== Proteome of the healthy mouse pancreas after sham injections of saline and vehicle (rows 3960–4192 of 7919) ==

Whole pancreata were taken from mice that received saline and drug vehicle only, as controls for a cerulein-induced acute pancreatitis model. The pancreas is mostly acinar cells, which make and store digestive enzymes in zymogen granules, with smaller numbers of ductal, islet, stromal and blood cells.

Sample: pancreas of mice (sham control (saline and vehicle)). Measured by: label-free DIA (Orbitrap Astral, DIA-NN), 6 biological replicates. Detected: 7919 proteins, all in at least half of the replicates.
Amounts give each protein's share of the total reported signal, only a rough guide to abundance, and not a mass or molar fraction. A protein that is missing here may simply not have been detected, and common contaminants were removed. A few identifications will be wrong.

• Vps13a Intermembrane lipid transfer protein VPS13A	6.3 ppm
• Mrpl37 Large ribosomal subunit protein mL37	6.3 ppm
• Mad2l1 Mitotic spindle assembly checkpoint protein MAD2A	6.3 ppm
• Dnajc21 DnaJ homolog subfamily C member 21	6.3 ppm
• Pcsk2 Neuroendocrine convertase 2	6.3 ppm
• Ccdc167 Coiled-coil domain-containing protein 167	6.3 ppm
• Klc3 Kinesin light chain 3	6.3 ppm
• Carm1 Histone-arginine methyltransferase CARM1	6.3 ppm
• Nmt2 Glycylpeptide N-tetradecanoyltransferase 2	6.2 ppm
• Mrps17 Small ribosomal subunit protein uS17m	6.2 ppm
• Pgpep1 Pyroglutamyl-peptidase 1	6.2 ppm
• Q8K039 Uncharacterized protein KIAA1143 homolog	6.2 ppm
• Alkbh5 RNA demethylase ALKBH5	6.2 ppm
• Agpat5 1-acyl-sn-glycerol-3-phosphate acyltransferase epsilon	6.2 ppm
• Plbd2 Putative phospholipase B-like 2	6.2 ppm
• Papss2 Bifunctional 3'-phosphoadenosine 5'-phosphosulfate synthase 2	6.2 ppm
• Nudt14 Uridine diphosphate glucose pyrophosphatase NUDT14	6.2 ppm
• Shpk Sedoheptulokinase	6.2 ppm
• Gpn1 GPN-loop GTPase 1	6.2 ppm
• Q8WUR0 Protein C19orf12 homolog	6.2 ppm
• Gcc2 GRIP and coiled-coil domain-containing protein 2	6.2 ppm
• Cggbp1 CGG triplet repeat-binding protein 1	6.2 ppm
• Swap70 Switch-associated protein 70	6.2 ppm
• Tbl3 Transducin beta-like protein 3	6.2 ppm
• H2-Ab1 H-2 class II histocompatibility antigen, A-D beta chain	6.2 ppm
• Txndc9 Thioredoxin domain-containing protein 9	6.2 ppm
• Pes1 Pescadillo homolog	6.2 ppm
• Cdc73 Parafibromin	6.2 ppm
• Tdrd7 Tudor domain-containing protein 7	6.2 ppm
• Mrps10 Small ribosomal subunit protein uS10m	6.2 ppm
• Pus3 tRNA pseudouridine(38/39) synthase	6.1 ppm
• Rictor Rapamycin-insensitive companion of mTOR	6.1 ppm
• Strada STE20-related kinase adapter protein alpha	6.1 ppm, found in 5 of 6
• Cdc42ep1 Cdc42 effector protein 1	6.1 ppm
• Plpp1 Phospholipid phosphatase 1	6.1 ppm
• Pbdc1 Protein PBDC1	6.1 ppm
• Ckm Creatine kinase M-type	6.1 ppm
• Rabgap1 Rab GTPase-activating protein 1	6.1 ppm
• Rpap3 RNA polymerase II-associated protein 3	6.1 ppm
• Pi4ka Phosphatidylinositol 4-kinase alpha	6.1 ppm
• Uck2 Uridine-cytidine kinase 2	6.1 ppm
• Rcl1 RNA 3'-terminal phosphate cyclase-like protein	6.1 ppm
• Reck Reversion-inducing cysteine-rich protein with Kazal motifs	6.1 ppm, found in 5 of 6
• Gpr107 Protein GPR107	6.1 ppm
• Ighmbp2 DNA-binding protein SMUBP-2	6.1 ppm
• Dr1 Protein Dr1	6.1 ppm
• Rars2 Probable arginine--tRNA ligase, mitochondrial	6.1 ppm
• Zfp180 Zinc finger protein 180	6.1 ppm
• Trappc13 Trafficking protein particle complex subunit 13	6.1 ppm
• Nup205 Nucleoporin 205	6.1 ppm
• Gga2 ADP-ribosylation factor-binding protein GGA2	6.1 ppm
• Ighg3 Immunoglobulin heavy constant gamma 3	6 ppm
• Sfr1 Swi5-dependent recombination DNA repair protein 1 homolog	6 ppm
• Phkg2 Phosphorylase b kinase gamma catalytic chain, liver/testis isoform	6 ppm
• Mrpl41 Large ribosomal subunit protein mL41	6 ppm
• Sts Steryl-sulfatase	6 ppm
• Tapt1 Transmembrane anterior posterior transformation protein 1	6 ppm
• Gpt2 Alanine aminotransferase 2	6 ppm
• Igfals Insulin-like growth factor-binding protein complex acid labile subunit	6 ppm
• Nup107 Nuclear pore complex protein Nup107	6 ppm
• Arhgap12 Rho GTPase-activating protein 12	6 ppm
• Polr2g DNA-directed RNA polymerase II subunit RPB7	6 ppm
• Kdelr2 ER lumen protein-retaining receptor 2	6 ppm
• Hps6 BLOC-2 complex member HPS6	6 ppm
• Man2b2 Epididymis-specific alpha-mannosidase	6 ppm
• Gprin3 G protein-regulated inducer of neurite outgrowth 3	6 ppm
• Tmem120b Transmembrane protein 120B	6 ppm
• Ccz1 Vacuolar fusion protein CCZ1 homolog	6 ppm
• Prpf4 U4/U6 small nuclear ribonucleoprotein Prp4	6 ppm
• Plekha5 Pleckstrin homology domain containing, family A member 5	6 ppm
• Enpp5 Ectonucleotide pyrophosphatase/phosphodiesterase family member 5	6 ppm
• Mrps23 Small ribosomal subunit protein mS23	6 ppm
• Slc12a8 Solute carrier family 12 member 8	6 ppm
• Pex11b Peroxisomal membrane protein 11B	6 ppm
• Ppp1r21 Protein phosphatase 1 regulatory subunit 21	5.9 ppm
• Git1 ARF GTPase-activating protein GIT1	5.9 ppm
• Sh3d19 SH3 domain-containing protein 19	5.9 ppm
• Naa40 N-alpha-acetyltransferase 40	5.9 ppm
• Xrcc1 DNA repair protein XRCC1	5.9 ppm
• Pds5b Sister chromatid cohesion protein PDS5 homolog B	5.9 ppm
• Ugt2b34 UDP-glucuronosyltransferase	5.9 ppm
• Gipc1 PDZ domain-containing protein GIPC1	5.9 ppm
• Gm2a Ganglioside GM2 activator	5.9 ppm
• Tank TRAF family member-associated NF-kappa-B activator	5.9 ppm
• Ldlr Low-density lipoprotein receptor	5.9 ppm
• Pusl1 tRNA pseudouridine synthase-like 1	5.9 ppm
• Atg16l1 Autophagy-related protein 16-1	5.9 ppm
• Cdk11b Cyclin-dependent kinase 11B	5.9 ppm
• Mios GATOR2 complex protein MIOS	5.9 ppm
• Aff4 AF4/FMR2 family member 4	5.9 ppm
• Nop14 Nucleolar protein 14	5.9 ppm
• Rbpjl Recombining binding protein suppressor of hairless-like protein	5.9 ppm
• Wwox WW domain-containing oxidoreductase	5.9 ppm
• Bloc1s1 Biogenesis of lysosome-related organelles complex 1 subunit 1	5.9 ppm
• Mff Mitochondrial fission factor	5.8 ppm
• Ramac RNA guanine-N7 methyltransferase activating subunit	5.8 ppm
• Szrd1 SUZ RNA-binding domain-containing	5.8 ppm
• Prdm2 PR domain zinc finger protein 2	5.8 ppm, found in 4 of 6
• Sfn 14-3-3 protein sigma	5.8 ppm
• Plcb3 1-phosphatidylinositol 4,5-bisphosphate phosphodiesterase beta-3	5.8 ppm
• Pdzd8 PDZ domain-containing protein 8	5.8 ppm
• Fcho2 F-BAR domain only protein 2	5.8 ppm
• Nfia Nuclear factor 1 A-type	5.8 ppm
• Etnk1 Ethanolamine kinase 1	5.8 ppm
• Git2 ARF GTPase-activating protein GIT2	5.8 ppm
• Washc3 WASH complex subunit 3	5.8 ppm
• Sf3b5 Splicing factor 3B subunit 5	5.8 ppm
• Rasip1 Ras-interacting protein 1	5.8 ppm
• Ugdh UDP-glucose 6-dehydrogenase	5.8 ppm
• Rsl24d1 Probable ribosome biogenesis protein RLP24	5.8 ppm
• Htatip2 Protein HTATIP2	5.8 ppm
• Agpat3 1-acyl-sn-glycerol-3-phosphate acyltransferase gamma	5.8 ppm
• Morf4l2 Mortality factor 4-like protein 2	5.8 ppm
• Wdr59 GATOR2 complex protein WDR59	5.8 ppm
• Maco1 Macoilin	5.8 ppm
• Elac2 Zinc phosphodiesterase ELAC protein 2	5.8 ppm
• Rab29 Ras-related protein Rab-7L1	5.8 ppm
• Sort1 Sortilin	5.8 ppm
• Med24 Mediator of RNA polymerase II transcription subunit 24	5.8 ppm
• Ncoa5 Nuclear receptor coactivator 5	5.7 ppm
• Josd2 Josephin-2	5.7 ppm
• Alox5ap Arachidonate 5-lipoxygenase-activating protein	5.7 ppm
• Pofut1 GDP-fucose protein O-fucosyltransferase 1	5.7 ppm
• Uri1 Unconventional prefoldin RPB5 interactor	5.7 ppm
• Grk2 Beta-adrenergic receptor kinase 1	5.7 ppm
• Nrbf2 Nuclear receptor-binding factor 2	5.7 ppm
• Pithd1 PITH domain-containing protein 1	5.7 ppm
• Bop1 Ribosome biogenesis protein BOP1	5.7 ppm
• Dhdh Trans-1,2-dihydrobenzene-1,2-diol dehydrogenase	5.7 ppm
• Degs1 Sphingolipid delta(4)-desaturase DES1	5.7 ppm
• Cpeb2 Cytoplasmic polyadenylation element-binding protein 2	5.7 ppm
• Pgghg Protein-glucosylgalactosylhydroxylysine glucosidase	5.7 ppm
• Clcc1 Chloride channel CLIC-like protein 1	5.7 ppm
• Rhpn2 Rhophilin-2	5.7 ppm
• Ric8a Chaperone Ric-8A	5.7 ppm
• Msh6 DNA mismatch repair protein Msh6	5.7 ppm
• Mrpl14 Large ribosomal subunit protein uL14m	5.7 ppm
• Nes Nestin	5.7 ppm
• Lipe Hormone-sensitive lipase	5.7 ppm
• Gfpt2 Glutamine--fructose-6-phosphate aminotransferase [isomerizing] 2	5.7 ppm
• Myo5a Unconventional myosin-Va	5.7 ppm
• Pon1 Serum paraoxonase/arylesterase 1	5.7 ppm
• Klc2 Kinesin light chain 2	5.7 ppm
• Aifm2 Ferroptosis suppressor protein 1	5.7 ppm
• Vps35l VPS35 endosomal protein-sorting factor-like	5.7 ppm
• Cib1 Calcium and integrin-binding protein 1	5.7 ppm
• Unc45a Protein unc-45 homolog A	5.7 ppm
• Slc30a5 Proton-coupled zinc antiporter SLC30A5	5.7 ppm
• Mon1a Vacuolar fusion protein MON1 homolog A	5.7 ppm
• Mark2 Serine/threonine-protein kinase MARK2	5.7 ppm
• Ddx52 Probable ATP-dependent RNA helicase DDX52	5.7 ppm
• Nup43 Nucleoporin Nup43	5.7 ppm
• Unc13b Protein unc-13 homolog B	5.7 ppm
• Erbin Erbin	5.6 ppm
• Rfc2 Replication factor C subunit 2	5.6 ppm
• Osbpl3 Oxysterol-binding protein-related protein 3	5.6 ppm
• Tsen34 tRNA-splicing endonuclease subunit Sen34	5.6 ppm
• Sdf2 Stromal cell-derived factor 2	5.6 ppm
• Fer Tyrosine-protein kinase Fer	5.6 ppm
• Uqcc1 Ubiquinol-cytochrome c reductase complex assembly factor 1	5.6 ppm
• Parp9 Protein mono-ADP-ribosyltransferase PARP9	5.6 ppm
• Rab3il1 Guanine nucleotide exchange factor for Rab-3A	5.6 ppm
• Col6a5 Collagen alpha-5(VI) chain	5.6 ppm
• Inpp5f Phosphatidylinositide phosphatase SAC2	5.6 ppm
• Dcaf7 DDB1- and CUL4-associated factor 7	5.6 ppm
• Ssu72 RNA polymerase II subunit A C-terminal domain phosphatase SSU72	5.6 ppm
• Hscb Iron-sulfur cluster co-chaperone protein HscB	5.6 ppm
• Atp6ap2 Renin receptor	5.6 ppm
• Rrp9 U3 small nucleolar RNA-interacting protein 2	5.6 ppm
• Eri3 ERI1 exoribonuclease 3	5.6 ppm
• Map4k5 Mitogen-activated protein kinase kinase kinase kinase 5	5.6 ppm
• Prrc2a Protein PRRC2A	5.6 ppm
• Ggps1 Geranylgeranyl pyrophosphate synthase	5.6 ppm
• Q9D937 Uncharacterized protein C11orf98 homolog	5.6 ppm
• Pdlim7 PDZ and LIM domain protein 7	5.6 ppm
• Dnlz DNL-type zinc finger protein	5.6 ppm
• Rnf40 E3 ubiquitin-protein ligase BRE1B	5.6 ppm
• Mrpl24 Large ribosomal subunit protein uL24m	5.6 ppm
• Cdc37l1 Hsp90 co-chaperone Cdc37-like 1	5.6 ppm
• Chmp7 Charged multivesicular body protein 7	5.6 ppm
• Exosc8 Exosome complex component RRP43	5.6 ppm
• Cstf3 Cleavage stimulation factor subunit 3	5.6 ppm
• Isg20 Interferon-stimulated gene 20 kDa protein	5.6 ppm
• Mars2 Methionine--tRNA ligase, mitochondrial	5.5 ppm
• Iba57 Iron-sulfur cluster assembly factor IBA57, mitochondrial	5.5 ppm
• Trmt61a tRNA (adenine(58)-N(1))-methyltransferase catalytic subunit TRMT61A	5.5 ppm
• Zc3h7b Zinc finger CCCH type containing 7B	5.5 ppm
• Atp8b1 Phospholipid-transporting ATPase IC	5.5 ppm
• Gca Grancalcin	5.5 ppm
• Ifi204 Interferon-activable protein 204	5.5 ppm
• Mbd3 Methyl-CpG-binding domain protein 3	5.5 ppm
• Ddx47 Probable ATP-dependent RNA helicase DDX47	5.5 ppm
• Azi2 5-azacytidine-induced protein 2	5.5 ppm
• Wdr48 WD repeat-containing protein 48	5.5 ppm
• Bcl7a B-cell CLL/lymphoma 7 protein family member A	5.5 ppm
• Mrpl44 Large ribosomal subunit protein mL44	5.5 ppm
• Septin6 Septin-6	5.5 ppm
• Kdm1b Lysine-specific histone demethylase 1B	5.5 ppm
• Rybp RING1 and YY1-binding protein	5.5 ppm
• Hsd3b7 3 beta-hydroxysteroid dehydrogenase type 7	5.5 ppm
• Arvcf Splicing regulator ARVCF	5.5 ppm
• Abhd16a Phosphatidylserine lipase ABHD16A	5.5 ppm
• Mrpl49 Large ribosomal subunit protein mL49	5.5 ppm
• Ddx42 ATP-dependent RNA helicase DDX42	5.5 ppm
• Entpd7 Ectonucleoside triphosphate diphosphohydrolase 7	5.5 ppm
• B3galt6 Beta-1,3-galactosyltransferase 6	5.5 ppm
• Ptgfrn Prostaglandin F2 receptor negative regulator	5.5 ppm
• Rmc1 Regulator of MON1-CCZ1 complex	5.5 ppm
• Actmap Actin maturation protease	5.4 ppm
• Mrpl53 Large ribosomal subunit protein mL53	5.4 ppm
• Pik3r4 Phosphoinositide 3-kinase regulatory subunit 4	5.4 ppm
• Bacc1 BPTF-associated chromatin complex component 1	5.4 ppm
• Pafah2 Platelet-activating factor acetylhydrolase 2, cytoplasmic	5.4 ppm
• Scaf8 SR-related and CTD-associated factor 8	5.4 ppm
• Fads2 Acyl-CoA 6-desaturase	5.4 ppm
• Mrps31 Small ribosomal subunit protein mS31	5.4 ppm
• Slc38a10 Solute carrier family 38 member 10	5.4 ppm
• Trit1 tRNA dimethylallyltransferase	5.4 ppm
• Mblac2 Acyl-coenzyme A thioesterase MBLAC2	5.4 ppm
• Cyp4b1 Cytochrome P450 4B1	5.4 ppm
• Sash1 SAM and SH3 domain-containing protein 1	5.4 ppm
• Mroh1 Maestro heat-like repeat-containing protein family member 1	5.4 ppm
• Brix1 Ribosome biogenesis protein BRX1 homolog	5.4 ppm
• Gtpbp3 5-taurinomethyluridine-[tRNA] synthase subunit GTPB3, mitochondrial	5.4 ppm
• Mup1 Major urinary protein 1	5.4 ppm
• Timm22 Mitochondrial import inner membrane translocase subunit Tim22	5.4 ppm
• Stk16 Serine/threonine-protein kinase 16	5.4 ppm
• Gabpa GA-binding protein alpha chain	5.4 ppm
• Lyrm9 LYR motif-containing protein 9	5.4 ppm
• Serpina10 Protein Z-dependent protease inhibitor	5.4 ppm
• Luc7l Putative RNA-binding protein Luc7-like 1	5.4 ppm
• Gemin4 Gem (Nuclear organelle) associated protein 4	5.4 ppm
• Raver1 Ribonucleoprotein PTB-binding 1	5.4 ppm